# PA14_43890 Putative thioesterase, Pseudomonas aeruginosa [A0A0H2Z9G0]

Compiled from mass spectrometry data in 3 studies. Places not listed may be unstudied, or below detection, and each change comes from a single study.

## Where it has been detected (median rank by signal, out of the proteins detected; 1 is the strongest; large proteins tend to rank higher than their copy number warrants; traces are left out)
• pellicle biofilm | #890 of 1800 (1 study)
• cultured cells | #2800 of 4400 (1 study)

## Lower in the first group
• 6 h vs 1 h of growth, in Pseudomonas aeruginosa PA14 liquid cultures: 2.7× (n=4)